**Canis lupus HADHB (Uncharacterized protein)**

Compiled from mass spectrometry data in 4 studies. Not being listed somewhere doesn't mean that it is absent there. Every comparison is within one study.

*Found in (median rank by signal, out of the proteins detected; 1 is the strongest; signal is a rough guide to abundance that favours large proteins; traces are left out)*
- MDCK cells (Canis lupus familiaris with Influenza A virus) — no. 120 of 1300 (1 study)
- SI-6 cells (Canis lupus familiaris with Influenza A virus) — no. 120 of 1300 (1 study)
- mammary tumor — no. 200 of 2000 (1 study)
- endothelial colony-forming cells — no. 500 of 7200 (1 study)

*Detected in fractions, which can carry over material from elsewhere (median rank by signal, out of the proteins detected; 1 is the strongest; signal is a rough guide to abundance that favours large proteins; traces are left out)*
- cecum, mucus — no. 100 of 2700 (1 study)
- jejunum, mucus — no. 130 of 3500 (1 study)
- duodenum, mucus — no. 150 of 3300 (1 study)
- distal colon, mucus — no. 160 of 3600 (1 study)
- ileum, mucus — no. 160 of 3100 (1 study)
- proximal colon, mucus — no. 170 of 3200 (1 study)